## Citrobacter rodentium ompX (Outer membrane protein X) [D2TQC7]

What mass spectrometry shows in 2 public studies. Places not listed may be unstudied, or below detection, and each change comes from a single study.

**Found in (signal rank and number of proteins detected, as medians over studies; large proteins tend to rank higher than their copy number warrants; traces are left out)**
colon epithelium (Mus musculus with Citrobacter rodentium) [no. 3500 of 6300 (1 study)]

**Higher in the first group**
wild-type C. rodentium-attached cells (6 dpi) vs uninfected, in EpCAM+ colonic epithelial cells sorted from distal colon of C57BL/6 mice: 24× (n=3)
CRM12 C. rodentium-attached cells (6 dpi) vs uninfected, in EpCAM+ colonic epithelial cells sorted from distal colon of C57BL/6 mice: 6.7× (n=3)
C. rodentium-attached vs non-attached cells, wild-type infection at 6 dpi, in EpCAM+ colonic epithelial cells sorted from distal colon of C57BL/6 mice: 6.3× (n=3)
C. rodentium-attached vs non-attached cells, CRM12 infection at 6 dpi, in EpCAM+ colonic epithelial cells sorted from distal colon of C57BL/6 mice: 5.2× (n=3)